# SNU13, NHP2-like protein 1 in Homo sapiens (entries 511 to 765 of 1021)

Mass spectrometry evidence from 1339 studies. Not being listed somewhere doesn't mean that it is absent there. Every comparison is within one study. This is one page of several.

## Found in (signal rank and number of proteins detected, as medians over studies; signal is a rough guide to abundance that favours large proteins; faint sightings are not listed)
  pancreatic cancer cell lines  no. 1100 of 3500 (1 study)
  iPSC-derived astrocytes (Homo sapiens with JC polyomavirus)  no. 1600 of 7600 (1 study)
  induced hepatocytes  no. 1400 of 5900 (1 study)
  U2OS cells  no. 1300 of 4800 (20 studies, middle half 700 to 1700)
  monocyte-derived mature dendritic cells (Homo sapiens with Human alphaherpesvirus 1)  no. 1100 of 3900 (1 study)
  dentate gyrus  no. 1300 of 4900 (1 study)
  HFE cells  no. 750 of 1700 (1 study)
  colon  no. 1200 of 4300 (8 studies, middle half 1000 to 1500)
  DU145 cells  no. 1400 of 6200 (2 studies, 420 to 2500)
  glioblastoma  no. 1000 of 3200 (7 studies, 280 to 2500)
  SW1463 cells  no. 1700 of 8600 (1 study)
  UMRC-2 cells  no. 910 of 2400 (1 study)
  rectal cancer  no. 1200 of 4000 (1 study)
  GAMG cells  no. 1600 of 7000 (2 studies, 940 to 2200)
  LM3 cells  no. 1400 of 5300 (1 study)
  placental villi (Homo sapiens with Zika virus)  no. 1100 of 3200 (1 study)
  WM239A cells  no. 1600 of 7200 (1 study)
  craniopharyngioma  no. 1100 of 3600 (1 study)
  SaOS-2 cells  no. 1400 of 5400 (2 studies, 340 to 2400)
  HBLAK cells  no. 930 of 2400 (1 study)
  foreskin fibroblasts  no. 1000 of 3000 (3 studies, 840 to 3300)
  prostate  no. 950 of 2500 (3 studies, 860 to 1700)
  MDA-MB-435 cells  no. 850 of 2000 (1 study)
  CFPAC-1 cells  no. 890 of 2200 (2 studies, 860 to 920)
  skin  no. 1100 of 3400 (8 studies, middle half 960 to 1200)
  prostate tumor xenograft  no. 740 of 1500 (1 study)
  NCM460 cells  no. 700 of 1300 (1 study)
  liver sinusoidal endothelial cells  no. 1600 of 6800 (1 study)
  UM-UC-3 cells  no. 1200 of 4100 (2 studies, 1200 to 1300)
  Expi293F cells  no. 1100 of 3400 (1 study)
  mature monocyte-derived dendritic cells  no. 1200 of 3800 (1 study)
  myospheres  no. 950 of 2500 (1 study)
  intestinal organoid monolayers (Homo sapiens with microbial community)  no. 1500 of 6300 (1 study)
  sputum  no. 600 of 960 (1 study)
  anterior lens capsule  no. 1400 of 5500 (1 study)
  maternal-fetal contact region  no. 680 of 1200 (1 study)
  synovial fibroblasts  no. 1200 of 4100 (2 studies, 1200 to 1300)
  vertebra  no. 1500 of 5700 (1 study)
  HFF-1 cells (Homo sapiens with Human betaherpesvirus 5)  no. 1400 of 5100 (1 study)
  KM12 cells  no. 1500 of 5500 (2 studies, 410 to 2500)
  pancreas  no. 1200 of 3600 (6 studies, 340 to 1600)
  SU-DIPGXIII cells  no. 1000 of 2600 (1 study)
  NCI-H1975 cells  no. 1500 of 5500 (2 studies, 850 to 2100)
  blood neutrophils  no. 1200 of 3900 (8 studies, middle half 1100 to 1400)
  SNU-C5 cells  no. 1800 of 8000 (1 study)
  iPSC-derived neural cells  no. 1800 of 8300 (1 study)
  high-grade glioma  no. 1200 of 3500 (2 studies, 1100 to 1300)
  esophageal epithelium  no. 1000 of 2500 (1 study)
  internal thoracic artery endothelial cells  no. 1100 of 3000 (1 study)
  kidney tubular epithelial cells  no. 1900 of 9200 (1 study)
  monocyte-derived mature dendritic cells (Homo sapiens with Human alphaherpesvirus 2)  no. 1300 of 3900 (1 study)
  lymph node  no. 910 of 2000 (1 study)
  monocyte-derived mature dendritic cells  no. 1300 of 3900 (1 study)
  mature monocyte-derived dendritic cells (Homo sapiens with human herpesvirus 2)  no. 1300 of 3800 (1 study)
  distal colon  no. 810 of 1600 (1 study)
  pericytes  no. 1600 of 6500 (1 study)
  lung microvascular endothelial cells  no. 1400 of 4600 (1 study)
  appendix  no. 920 of 2000 (1 study)
  mature monocyte-derived dendritic cells (Homo sapiens with human herpesvirus 1)  no. 1300 of 3800 (1 study)
  NCI-H292 cells  no. 930 of 2000 (1 study)
  SW1710 cells  no. 1000 of 2500 (1 study)
  placental villi  no. 1200 of 3200 (1 study)
  bladder cancer cell lines  no. 1400 of 4900 (1 study)
  melanoma tumor  no. 1100 of 2700 (1 study)
  pancreatic neuroendocrine neoplasm  no. 1700 of 7000 (1 study)
  dental pulp stem cells  no. 1400 of 4400 (1 study)
  primary hepatocytes  no. 1500 of 5400 (2 studies, 1500 to 1600)
  breast  no. 1400 of 4200 (4 studies, 790 to 1900)
  hepatocyte-like cells  no. 1200 of 3300 (1 study)
  podocytes  no. 1100 of 2900 (1 study)
  pancreatic ductal adenocarcinoma cells  no. 800 of 1400 (1 study)
  skin-derived mast cells  no. 1400 of 4100 (1 study)
  naive pluripotent stem cells  no. 1400 of 4300 (1 study)
  myoblasts  no. 1200 of 3400 (1 study)
  hepatic stellate cells  no. 1700 of 6400 (1 study)
  nasal epithelium ALI culture  no. 1400 of 4300 (1 study)
  fibroblasts (Homo sapiens with human cytomegalovirus)  no. 1800 of 6600 (1 study)
  cancer-associated fibroblasts  no. 1800 of 6700 (2 studies, 1400 to 2200)
  iris  no. 1100 of 2800 (1 study)
  liver  no. 1500 of 4700 (19 studies, middle half 1300 to 1800)
  H4 neuroglioma cells  no. 1300 of 3500 (1 study)
  MOLT-4 cells  no. 1600 of 5600 (2 studies, 860 to 2400)
  proximal colon  no. 870 of 1600 (1 study)
  cortical organoids  no. 1500 of 4900 (4 studies, 360 to 3300)
  hepatic progenitor cells  no. 1300 of 3400 (1 study)
  OECM-1 cells  no. 1800 of 6700 (1 study)
  WI-38 cells  no. 1100 of 2500 (1 study)
  aortic valve  no. 1400 of 3800 (1 study)
  Huh7 cells (Homo sapiens with SARS coronavirus)  no. 1800 of 6500 (1 study)
  glioblastoma stem cells  no. 1200 of 2900 (2 studies, 930 to 1500)
  stem cell-derived cardiomyocyte aggregates  no. 1400 of 4000 (1 study)
  valve interstitial cells  no. 2000 of 7600 (1 study)
  hepatocyte spheroids  no. 1300 of 3200 (3 studies, 1100 to 1800)
  monocyte-derived dendritic cells  no. 1000 of 2100 (1 study)
  spleen  no. 1300 of 3200 (1 study)
  cerebellum  no. 1400 of 3700 (5 studies, 1200 to 2500)
  urinary bladder  no. 1600 of 4600 (1 study)
  451Lu cells  no. 1400 of 4000 (1 study)
  nasal epithelium ALI culture (Homo sapiens with Severe acute respiratory syndrome coronavirus 2)  no. 1500 of 4300 (1 study)
  HCA2 fibroblasts  no. 1000 of 2000 (1 study)
  cardiac microtissue  no. 1300 of 3300 (1 study)
  intestine  no. 1100 of 2200 (1 study)
  kidney  no. 1300 of 3200 (7 studies, 770 to 2400)
  T47D cells  no. 1500 of 4200 (8 studies, middle half 1400 to 2100)
  placenta  no. 1100 of 2100 (2 studies, 940 to 1200)
  HepAD38 cells  no. 1600 of 4400 (1 study)
  thyroid  no. 1100 of 2000 (2 studies, 1000 to 1100)
  dermal microvascular endothelial cells  no. 1900 of 6700 (2 studies, 550 to 3300)
  myoblasts (Homo sapiens with Zika virus)  no. 1400 of 3300 (1 study)
  RD cells (Homo sapiens with Enterovirus A71)  no. 1200 of 2600 (1 study)
  MCF7 and T47D cells  no. 2100 of 7400 (1 study)
  PANC-1 and stellate cell co-culture  no. 1100 of 2200 (1 study)
  brown adipocytes  no. 1300 of 3100 (1 study)
  BT-549 cells  no. 1900 of 5900 (4 studies, 720 to 4300)
  colorectal cancer organoids  no. 1700 of 4600 (4 studies, 600 to 3000)
  ABC-1 cells  no. 1400 of 3300 (1 study)
  monocytes  no. 1300 of 2900 (4 studies, 910 to 1400)
  monocytes (Homo sapiens with Zika virus)  no. 1300 of 2800 (1 study)
  Ishikawa cells  no. 1800 of 5400 (2 studies, 1300 to 2200)
  bone marrow mesenchymal stem cells  no. 1800 of 5500 (2 studies, 1700 to 2000)
  HPNE cells  no. 1700 of 4900 (1 study)
  low-density neutrophils  no. 1400 of 3200 (1 study)
  cardiac fibroblasts  no. 1400 of 3200 (2 studies, 1200 to 1600)
  intermediate monocytes  no. 1600 of 4100 (1 study)
  pancreatic tumor stroma  no. 1100 of 1900 (1 study)
  terminal ileum  no. 990 of 1500 (1 study)
  HFFF-TERT fibroblasts  no. 2100 of 6900 (2 studies, 1900 to 2300)
  BxPC-3 cells  no. 1500 of 3300 (3 studies, 480 to 1500)
  patient-derived tumoroids  no. 2100 of 6600 (1 study)
  tumor interstitial fluid  no. 1200 of 2200 (1 study)
  UPMD2 cells  no. 1500 of 3200 (1 study)
  HepaRG cells  no. 1200 of 2200 (3 studies, 530 to 1300)
  neutrophils  no. 1400 of 3000 (4 studies, 1100 to 1800)
  HFFF-TERT fibroblasts (Homo sapiens with Vaccinia virus)  no. 2200 of 6900 (2 studies, 1900 to 2400)
  92-1 cells  no. 1400 of 2900 (1 study)
  bronchial epithelial cells (Homo sapiens with Severe acute respiratory syndrome coronavirus 2)  no. 1900 of 5400 (1 study)
  H292 cells  no. 1100 of 1700 (1 study)
  meibomian gland carcinoma cells  no. 1600 of 3800 (1 study)
  skeletal muscle  no. 1600 of 3700 (6 studies, 1300 to 2700)
  germinal vesicle oocytes  no. 2100 of 6000 (1 study)
  meningioma  no. 1100 of 1600 (2 studies, 750 to 1400)
  hepatocytes  no. 1700 of 4100 (7 studies, 1200 to 2300)
  bronchial epithelial cells (Homo sapiens with Severe acute respiratory syndrome-related coronavirus)  no. 2000 of 5400 (1 study)
  HaCaT cells (Homo sapiens with Human alphaherpesvirus 1)  no. 2000 of 5800 (1 study)
  exocrine pancreas parenchyma  no. 1300 of 2500 (1 study)
  skull  no. 1900 of 5100 (1 study)
  embryoid bodies  no. 2300 of 7200 (1 study)
  interventricular septum  no. 2000 of 5400 (1 study)
  midbrain organoids  no. 1800 of 4400 (2 studies, 1500 to 2200)
  brain  no. 2000 of 5100 (3 studies, 1800 to 2100)
  coronary artery smooth muscle cells  no. 1700 of 3600 (2 studies, 1400 to 2000)
  luminal progenitor cells  no. 2100 of 5800 (1 study)
  BT12 cells  no. 1400 of 2400 (1 study)
  1BR3-hTERT cells  no. 2400 of 7400 (1 study)
  NCI-H1568 cells  no. 2400 of 7200 (1 study)
  CD8+ T cell clones  no. 1500 of 2800 (1 study)
  colon submucosa/wall  no. 1600 of 3000 (1 study)
  adipocytes  no. 1800 of 3700 (2 studies, 1600 to 1900)
  epithelial cells  no. 1500 of 2900 (1 study)
  carotid atherosclerotic plaque  no. 1900 of 4400 (1 study)
  vertebra bone marrow  no. 2100 of 5400 (1 study)
  Tig120 fibroblasts  no. 1700 of 3500 (1 study)
  UPMM2 cells  no. 1600 of 3000 (1 study)
  iPSC-derived retinal pigment epithelium  no. 2500 of 7600 (1 study)
  MDA-MB-231-LM2 cells  no. 2200 of 5600 (1 study)
  osteoblasts  no. 2400 of 7100 (1 study)
  cancer cell lines  no. 2400 of 6900 (2 studies, 1900 to 3000)
  kidney cortex  no. 2000 of 4600 (2 studies, 1500 to 2500)
  temporal cortex  no. 2100 of 5300 (1 study)
  UPMM3 cells  no. 1700 of 3200 (1 study)
  pelvis bone marrow  no. 2200 of 5500 (1 study)
  TEX cells  no. 2400 of 6800 (1 study)
  A673 cells  no. 2300 of 5900 (2 studies, 2100 to 2500)
  HFE145 cells  no. 1500 of 2400 (1 study)
  MEL202 R625G-DEG cells  no. 2700 of 7900 (1 study)
  olfactory mucosa  no. 1700 of 3300 (1 study)
  HCCLM3 cells  no. 2300 of 5800 (1 study)
  heart left ventricle  no. 2200 of 5500 (3 studies, 1400 to 2700)
  differentiated neural progenitor cells  no. 2300 of 5900 (1 study)
  lymphoblastoid cells  no. 1800 of 3600 (2 studies, 1500 to 2100)
  OCI-Ly1 cells  no. 2700 of 7900 (1 study)
  cultured breast cell line  no. 2600 of 6900 (1 study)
  bile duct  no. 2100 of 4600 (1 study)
  mammary xenograft tumor (Homo sapiens with Mus musculus)  no. 2800 of 8100 (1 study)
  stem cell-derived cerebral organoids  no. 2300 of 5600 (1 study)
  white matter  no. 2200 of 5200 (2 studies, 1000 to 3400)
  anus  no. 1600 of 2600 (1 study)
  frontal cortex  no. 2000 of 4100 (3 studies, 1800 to 2200)
  K029A cells  no. 2500 of 6300 (1 study)
  temporal lobe  no. 1900 of 3800 (1 study)
  mesangial cells  no. 2600 of 6800 (1 study)
  metastatic tumor  no. 1400 of 2100 (1 study)
  carotid artery  no. 1500 of 2200 (1 study)
  heart  no. 1900 of 3500 (4 studies, 1100 to 3100)
  thoracic aorta  no. 2700 of 6800 (1 study)
  pancreatic stroma  no. 2400 of 5300 (1 study)
  SCaBER cells  no. 2400 of 5400 (1 study)
  KBM-7 cells  no. 2800 of 7500 (1 study)
  OE19 cells  no. 1900 of 3200 (1 study)
  HFF-1 cells (Homo sapiens with Monkeypox virus)  no. 1800 of 3000 (1 study)
  hippocampus  no. 2100 of 4200 (3 studies, 1100 to 2100)
  left ventricle  no. 2500 of 5600 (4 studies, 2000 to 2900)
  HLE-B3 cells  no. 2300 of 4600 (1 study)
  placenta barrier model  no. 2800 of 7000 (1 study)
  kidney tubules  no. 2400 of 5000 (1 study)
  HCC1937 cells  no. 2200 of 4100 (1 study)
  skull bone marrow  no. 2300 of 4300 (1 study)
  RERF-LC-KJ cells  no. 2000 of 3300 (1 study)
  GP2d cells  no. 2800 of 6200 (1 study)
  femoral artery  no. 2100 of 3600 (1 study)
  endothelial cells  no. 2300 of 4300 (1 study)
  mitral valve  no. 1900 of 3000 (1 study)
  urothelial tumoroids  no. 2200 of 3800 (1 study)
  fibroblasts (Homo sapiens with Human betaherpesvirus 5)  no. 3000 of 6900 (1 study)
  iPSC-derived neuronal cells  no. 3100 of 7600 (1 study)
  glioblastoma tumor  no. 2000 of 3100 (1 study)
  meninges  no. 2000 of 3100 (1 study)
  T2 cells  no. 2500 of 4700 (1 study)
  HFFF-TERT fibroblasts (Homo sapiens with human cytomegalovirus)  no. 2800 of 5800 (1 study)
  tumor  no. 2900 of 6200 (1 study)
  cervical squamous cell carcinoma cells  no. 2900 of 6300 (1 study)
  mammary epithelial and breast cancer cell lines  no. 2400 of 4300 (1 study)
  perirhinal cortex  no. 2600 of 4900 (1 study)
  HFFF2 cells (Homo sapiens with Human betaherpesvirus 5)  no. 3100 of 6800 (1 study)
  testis  no. 2800 of 5700 (1 study)
  entorhinal cortex  no. 2600 of 4800 (1 study)
  premotor cortex  no. 2300 of 3700 (1 study)
  QH cells  no. 2200 of 3500 (1 study)
  NCI-H838 cells  no. 2100 of 3100 (1 study)
  CA1 region of hippocampus  no. 2700 of 5300 (1 study)
  A549-hACE2 cells (Homo sapiens with Severe acute respiratory syndrome coronavirus 2)  no. 3100 of 6700 (1 study)
  urothelial tumor cells  no. 2300 of 3700 (1 study)
  A549-hACE2 cells  no. 3100 of 6700 (1 study)
  bronchoalveolar lavage fluid  no. 2600 of 4600 (1 study)
  CHME3 cells  no. 2400 of 3800 (1 study)
  parietal cortex  no. 2400 of 3700 (1 study)
  LM2 cells  no. 3400 of 7400 (1 study)
  left atrium  no. 2900 of 5300 (1 study)
  occipital cortex  no. 2500 of 3800 (1 study)
  blastocyst  no. 3000 of 5800 (1 study)
  HFFF2 cells  no. 3300 of 6700 (1 study)
  GSC456 glioblastoma stem cells  no. 3400 of 7000 (1 study)
  right atrium  no. 3000 of 5200 (2 studies, 2800 to 3200)
  cerebral cortex  no. 3000 of 5500 (3 studies, 2300 to 3200)
  BT-20 cells  no. 2700 of 4000 (1 study)
  retinal pigment epithelium  no. 3600 of 7100 (1 study)
  urothelial cells (Homo sapiens with BK polyomavirus)  no. 3700 of 7500 (1 study)
  urothelial cells  no. 3700 of 7500 (1 study)
  synovial membrane  no. 3600 of 7000 (1 study)
  KM12L4a cells  no. 3300 of 5600 (1 study)
  HFFF-TERT fibroblasts (Homo sapiens with Human betaherpesvirus 5)  no. 3700 of 7000 (2 studies, 2600 to 4700)
  iPSC-derived cardioids  no. 3100 of 4600 (1 study)
  temporal artery  no. 2900 of 4200 (1 study)
  sperm  no. 4000 of 6800 (2 studies, 2900 to 5100)
  renal proximal tubular epithelial cells  no. 4500 of 7500 (1 study)